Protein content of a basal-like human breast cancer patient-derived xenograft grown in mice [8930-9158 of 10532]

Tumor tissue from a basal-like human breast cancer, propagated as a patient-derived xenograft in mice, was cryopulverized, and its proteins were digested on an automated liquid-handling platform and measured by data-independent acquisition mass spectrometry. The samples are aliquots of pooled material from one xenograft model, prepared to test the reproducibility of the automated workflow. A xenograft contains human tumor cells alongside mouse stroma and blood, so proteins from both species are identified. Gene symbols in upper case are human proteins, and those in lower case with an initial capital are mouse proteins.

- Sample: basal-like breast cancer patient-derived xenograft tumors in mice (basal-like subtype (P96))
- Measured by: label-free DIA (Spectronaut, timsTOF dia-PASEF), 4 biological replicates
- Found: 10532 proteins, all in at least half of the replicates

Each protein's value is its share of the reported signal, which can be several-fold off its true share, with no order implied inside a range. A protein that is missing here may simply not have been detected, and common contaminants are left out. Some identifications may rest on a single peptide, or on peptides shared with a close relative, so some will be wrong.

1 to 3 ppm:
Gene	Protein name	Matched species
Aak1	AP2-associated protein kinase 1	Mus musculus
ABAT	4-aminobutyrate aminotransferase, mitochondrial	Homo sapiens
ACAP1	Arf-GAP with coiled-coil, ANK repeat and PH domain-containing protein 1	Homo sapiens
Acp2	Lysosomal acid phosphatase	Mus musculus
Adnp	Activity-dependent neuroprotector homeobox protein	Mus musculus
Afdn	Afadin	Mus musculus
AKAP11	A-kinase anchor protein 11	Homo sapiens
Aldh3b2/Aldh3b3/Aldh3b1	Aldehyde dehydrogenase family 3 member B2	Mus musculus
ALOX5	Polyunsaturated fatty acid 5-lipoxygenase	Homo sapiens
Ankrd13a	Ankyrin repeat domain-containing protein 13A	Mus musculus
ANKRD36C	Ankyrin repeat domain-containing protein 36C	Homo sapiens
AP5B1	AP-5 complex subunit beta-1	Homo sapiens
AP5M1	AP-5 complex subunit mu-1	Homo sapiens
Arhgef17	Rho guanine nucleotide exchange factor 17	Mus musculus
ASB3	Ankyrin repeat and SOCS box protein 3	Homo sapiens
Atp6ap1	V-type proton ATPase subunit S1	Mus musculus
BCL7B	B-cell CLL/lymphoma 7 protein family member B	Homo sapiens
BNIP3	BCL2/adenovirus E1B 19 kDa protein-interacting protein 3	Homo sapiens
BRCA2	Breast cancer type 2 susceptibility protein	Homo sapiens
Bysl	Bystin	Mus musculus
CALCOCO1	Calcium-binding and coiled-coil domain-containing protein 1	Homo sapiens
Calcoco1	Calcium-binding and coiled-coil domain-containing protein 1	Mus musculus
CAPN15	Calpain-15	Homo sapiens
CBLL1	E3 ubiquitin-protein ligase Hakai	Homo sapiens
Ccar2	Cell cycle and apoptosis regulator protein 2	Mus musculus
CCDC14	Coiled-coil domain-containing protein 14	Homo sapiens
Ccl8	C-C motif chemokine 8	Mus musculus
Ccn4	CCN family member 4	Mus musculus
Cd248	Endosialin	Mus musculus
Cdc26	Anaphase-promoting complex subunit CDC26	Mus musculus
Cdk4	Cyclin-dependent kinase 4	Mus musculus
CEP135	Centrosomal protein of 135 kDa	Homo sapiens
CERCAM	Inactive glycosyltransferase 25 family member 3	Homo sapiens
CES2	Cocaine esterase	Homo sapiens
Chd6	Chromodomain-helicase-DNA-binding protein 6	Mus musculus
Cirbp	Cold-inducible RNA-binding protein	Mus musculus
Clip1	CAP-Gly domain-containing linker protein 1	Mus musculus
Cma1	Chymase	Mus musculus
Cnrip1	CB1 cannabinoid receptor-interacting protein 1	Mus musculus
Cog4	Conserved oligomeric Golgi complex subunit 4	Mus musculus
COL4A2	Collagen alpha-2(IV) chain	Homo sapiens
CRCP	DNA-directed RNA polymerase III subunit RPC9	Homo sapiens
CRELD1	Protein disulfide isomerase CRELD1	Homo sapiens
CTBP1	C-terminal-binding protein 1	Homo sapiens
Ctnnbl1	Beta-catenin-like protein 1	Mus musculus
Ctsc	Dipeptidyl peptidase 1	Mus musculus
Ctu2	Cytoplasmic tRNA 2-thiolation protein 2	Mus musculus
Cyp20a1	Cytochrome P450 20A1	Mus musculus
Dag1	Dystroglycan 1	Mus musculus
Daglb	Diacylglycerol lipase-beta	Mus musculus
DCLRE1C	Protein artemis	Homo sapiens
DDX39B	Spliceosome RNA helicase DDX39B	Homo sapiens
DDX6	Probable ATP-dependent RNA helicase DDX6	Homo sapiens
DGKQ	Diacylglycerol kinase theta	Homo sapiens
Dnajc2	DnaJ homolog subfamily C member 2	Mus musculus
Dync2h1	Cytoplasmic dynein 2 heavy chain 1	Mus musculus
ECHDC2	Enoyl-CoA hydratase domain-containing protein 2, mitochondrial	Homo sapiens
ERBB3	Receptor tyrosine-protein kinase erbB-3	Homo sapiens
Exoc3	Exocyst complex component 3	Mus musculus
Exosc4	Exosome complex component RRP41	Mus musculus
Fam98a	Protein FAM98A	Mus musculus
Fgd2	FYVE, RhoGEF and PH domain-containing protein 2	Mus musculus
Fmnl3	Formin-like protein 3	Mus musculus
FRA10AC1	Protein FRA10AC1	Homo sapiens
Ganc	Neutral alpha-glucosidase C	Mus musculus
Gapvd1	GTPase-activating protein and VPS9 domain-containing protein 1	Mus musculus
GDPD1	Lysophospholipase D GDPD1	Homo sapiens
Ggh	Gamma-glutamyl hydrolase	Mus musculus
Git1	ARF GTPase-activating protein GIT1	Mus musculus
Gmppa	Mannose-1-phosphate guanylyltransferase regulatory subunit alpha	Mus musculus
Gnpda2	Glucosamine-6-phosphate deaminase 2	Mus musculus
GOLIM4	Golgi integral membrane protein 4	Homo sapiens
GPBP1L1	Vasculin-like protein 1	Homo sapiens
Gvin1	Interferon-induced very large GTPase 1	Mus musculus
Hck	Tyrosine-protein kinase HCK	Mus musculus
Heatr5a	HEAT repeat-containing protein 5A	Mus musculus
HLA-A	HLA class I histocompatibility antigen, A alpha chain	Homo sapiens
Idua	Alpha-L-iduronidase	Mus musculus
IFNGR1	Interferon gamma receptor 1	Homo sapiens
IL6ST	Interleukin-6 receptor subunit beta	Homo sapiens
Ino80c	INO80 complex subunit C	Mus musculus
Irgq	Immunity-related GTPase family Q protein	Mus musculus
IRS1	Insulin receptor substrate 1	Homo sapiens
IRX2	Iroquois-class homeodomain protein IRX-2	Homo sapiens
Islr	Immunoglobulin superfamily containing leucine-rich repeat protein	Mus musculus
Itgb3	Integrin beta-3	Mus musculus
JOSD2	Josephin-2	Homo sapiens
KLHDC10	Kelch domain-containing protein 10	Homo sapiens
KLHL26	Kelch-like protein 26	Homo sapiens
Lamtor2	Ragulator complex protein LAMTOR2	Mus musculus
Larp4	La-related protein 4	Mus musculus
LATS1	Serine/threonine-protein kinase LATS1	Homo sapiens
Lgals8	Galectin-8	Mus musculus
Limd2	LIM domain-containing protein 2	Mus musculus
LIMK2	LIM domain kinase 2	Homo sapiens
Lrba	Lipopolysaccharide-responsive and beige-like anchor protein	Mus musculus
Lrch4	Leucine-rich repeat and calponin homology domain-containing protein 4	Mus musculus
Lrrc26	Leucine-rich repeat-containing protein 26	Mus musculus
LZTS1	Leucine zipper putative tumor suppressor 1	Homo sapiens
Map2k3	Dual specificity mitogen-activated protein kinase kinase 3	Mus musculus
Map3k6	Mitogen-activated protein kinase kinase kinase 6	Mus musculus
Mark2	Serine/threonine-protein kinase MARK2	Mus musculus
Mdm4	Protein Mdm4	Mus musculus
Med6	Mediator of RNA polymerase II transcription subunit 6	Mus musculus
Mfsd10	Major facilitator superfamily domain-containing protein 10	Mus musculus
MKNK1	MAP kinase-interacting serine/threonine-protein kinase 1	Homo sapiens
Mrpl19	Large ribosomal subunit protein bL19m	Mus musculus
Mrps30	Large ribosomal subunit protein mL65	Mus musculus
Mup2	Major urinary protein 2	Mus musculus
N4bp1	NEDD4-binding protein 1	Mus musculus
Naa16	N-alpha-acetyltransferase 16, NatA auxiliary subunit	Mus musculus
NAA80	N-alpha-acetyltransferase 80	Homo sapiens
NCAM1	Neural cell adhesion molecule 1	Homo sapiens
Ndufa11	NADH dehydrogenase [ubiquinone] 1 alpha subcomplex subunit 11	Mus musculus
Ndufb7	NADH dehydrogenase [ubiquinone] 1 beta subcomplex subunit 7	Mus musculus
NDUFC1	NADH dehydrogenase [ubiquinone] 1 subunit C1, mitochondrial	Homo sapiens
Nectin2	Nectin-2	Mus musculus
Nifk	MKI67 FHA domain-interacting nucleolar phosphoprotein	Mus musculus
Nrap	Nebulin-related-anchoring protein	Mus musculus
Nudcd1	NudC domain-containing protein 1	Mus musculus
NUDT7	Peroxisomal coenzyme A diphosphatase NUDT7	Homo sapiens
Nudt7	Peroxisomal coenzyme A diphosphatase NUDT7	Mus musculus
Nufip2	FMR1-interacting protein NUFIP2	Mus musculus
Nup37	Nucleoporin Nup37	Mus musculus
NYNRIN	Protein NYNRIN	Homo sapiens
Oaf	Out at first protein homolog	Mus musculus
OXLD1	Oxidoreductase-like domain-containing protein 1	Homo sapiens
Pi4k2b	Phosphatidylinositol 4-kinase type 2-beta	Mus musculus
Pin4	Peptidyl-prolyl cis-trans isomerase NIMA-interacting 4	Mus musculus
Pklr	Pyruvate kinase PKLR	Mus musculus
Pla2g4a	Cytosolic phospholipase A2	Mus musculus
Plekha2	Pleckstrin homology domain-containing family A member 2	Mus musculus
Plekho1	Pleckstrin homology domain-containing family O member 1	Mus musculus
Plscr3	Phospholipid scramblase 3	Mus musculus
Plvap	Plasmalemma vesicle-associated protein	Mus musculus
POMT1	Protein O-mannosyl-transferase 1	Homo sapiens
PPM1J	Protein phosphatase 1J	Homo sapiens
PPY	Pancreatic polypeptide prohormone	Homo sapiens
PRKCE	Protein kinase C epsilon type	Homo sapiens
Ptgs1	Prostaglandin G/H synthase 1	Mus musculus
PTS	6-pyruvoyl tetrahydrobiopterin synthase	Homo sapiens
Pum3	Pumilio homolog 3	Mus musculus
Pxn	Paxillin	Mus musculus
RAB28	Ras-related protein Rab-28	Homo sapiens
Ralbp1	RalA-binding protein 1	Mus musculus
RASSF4	Ras association domain-containing protein 4	Homo sapiens
REST	RE1-silencing transcription factor	Homo sapiens
Rexo2	Oligoribonuclease, mitochondrial	Mus musculus
Ric8a	Chaperone Ric-8A	Mus musculus
RLIG1	RNA ligase 1	Homo sapiens
RO60	RNA-binding protein Ro60	Mus musculus
Rpap3	RNA polymerase II-associated protein 3	Mus musculus
Rrn3	RNA polymerase I-specific transcription initiation factor RRN3	Mus musculus
SALL2	Sal-like protein 2	Homo sapiens
Samd4a	Protein Smaug homolog 1	Mus musculus
SCCPDH	Saccharopine dehydrogenase-like oxidoreductase	Homo sapiens
Scyl1	N-terminal kinase-like protein	Mus musculus
SELENOW	Selenoprotein W	Homo sapiens
SENP7	Sentrin-specific protease 7	Homo sapiens
SEPSECS	O-phosphoseryl-tRNA(Sec) selenium transferase	Homo sapiens
Serpina1a	Alpha-1-antitrypsin 1-1	Mus musculus
Sh3pxd2b	SH3 and PX domain-containing protein 2B	Mus musculus
Shkbp1	SH3KBP1-binding protein 1	Mus musculus
SIX4	Homeobox protein SIX4	Homo sapiens
SLC2A10	Solute carrier family 2, facilitated glucose transporter member 10	Homo sapiens
SLITRK6	SLIT and NTRK-like protein 6	Homo sapiens
Snap23	Synaptosomal-associated protein 23	Mus musculus
SOD3	Extracellular superoxide dismutase [Cu-Zn]	Homo sapiens
SPAG1	Sperm-associated antigen 1	Homo sapiens
SPAG5	Sperm-associated antigen 5	Homo sapiens
SPRTN	DNA-dependent metalloprotease SPRTN	Homo sapiens
Ssbp1	Single-stranded DNA-binding protein, mitochondrial	Mus musculus
Ssc5d	Soluble scavenger receptor cysteine-rich domain-containing protein SSC5D	Mus musculus
STARD5	StAR-related lipid transfer protein 5	Homo sapiens
Stat5a	Signal transducer and activator of transcription 5A	Mus musculus
Stn1	CST complex subunit STN1	Mus musculus
Strn	Striatin	Mus musculus
Supt16h	FACT complex subunit SPT16	Mus musculus
SZT2	KICSTOR complex protein SZT2	Homo sapiens
TADA2B	Transcriptional adapter 2-beta	Homo sapiens
TBC1D14	TBC1 domain family member 14	Homo sapiens
Tbc1d4	TBC1 domain family member 4	Mus musculus
Tbce	Tubulin-specific chaperone E	Mus musculus
Tcn2	Transcobalamin-2	Mus musculus
TESMIN	Tesmin	Homo sapiens
Tgtp2/Tgtp1	T-cell-specific guanine nucleotide triphosphate-binding protein 2	Mus musculus
Tktl2	Transketolase-like protein 2	Mus musculus
TMC4	Voltage-gated chloride channel TMC4	Homo sapiens
Tmem165	Putative divalent cation/proton antiporter TMEM165	Mus musculus
TMPRSS2	Transmembrane protease serine 2	Homo sapiens
Tnpo2	Transportin-2	Mus musculus
TOP3A	DNA topoisomerase 3-alpha	Homo sapiens
TPBG	Trophoblast glycoprotein	Homo sapiens
TRAF3IP2	E3 ubiquitin ligase TRAF3IP2	Homo sapiens
Trappc4	Trafficking protein particle complex subunit 4	Mus musculus
TRIM41	E3 ubiquitin-protein ligase TRIM41	Homo sapiens
Trim47	E3 ubiquitin-protein ligase TRIM47	Mus musculus
Trmt2a	tRNA (uracil-5-)-methyltransferase homolog A	Mus musculus
Tsc22d4	TSC22 domain family protein 4	Mus musculus
Tsn	Translin	Mus musculus
TSPAN15	Tetraspanin-15	Homo sapiens
Ttc39b	Tetratricopeptide repeat protein 39B	Mus musculus
UBE2L6	Ubiquitin/ISG15-conjugating enzyme E2 L6	Homo sapiens
Ufd1	Ubiquitin recognition factor in ER-associated degradation protein 1	Mus musculus
UIMC1	BRCA1-A complex subunit RAP80	Homo sapiens
Uqcr10	Cytochrome b-c1 complex subunit 9	Mus musculus
Uqcrh	Cytochrome b-c1 complex subunit 6, mitochondrial	Mus musculus
USP30	Ubiquitin carboxyl-terminal hydrolase 30	Homo sapiens
Vamp3	Vesicle-associated membrane protein 3	Mus musculus
Vcpip1	Deubiquitinating protein VCPIP1	Mus musculus
VCPKMT	Protein N-lysine methyltransferase METTL21D	Homo sapiens
Vps18	Vacuolar protein sorting-associated protein 18 homolog	Mus musculus
Wdfy3	WD repeat and FYVE domain-containing protein 3	Mus musculus
Wdr43	WD repeat-containing protein 43	Mus musculus
Ylpm1	YLP motif-containing protein 1	Mus musculus
ZBED1	E3 SUMO-protein ligase ZBED1	Homo sapiens
ZC3H10	Zinc finger CCCH domain-containing protein 10	Homo sapiens
ZC3H12A	Endoribonuclease ZC3H12A	Homo sapiens
Zc3h8	Zinc finger CCCH domain-containing protein 8	Mus musculus
ZNF195	Zinc finger protein 195	Homo sapiens
ZNF277	Zinc finger protein 277	Homo sapiens
ZNF511	Zinc finger protein 511	Homo sapiens
ZNF512	Zinc finger protein 512	Homo sapiens
ZNF561	Zinc finger protein 561	Homo sapiens
Znf598	E3 ubiquitin-protein ligase ZNF598	Mus musculus
ZNF639	Zinc finger protein 639	Homo sapiens
ZNF7	Zinc finger protein 7	Homo sapiens
ZNF740	Zinc finger protein 740	Homo sapiens
ZNG1C/ZNG1E	Zinc-regulated GTPase metalloprotein activator 1C	Homo sapiens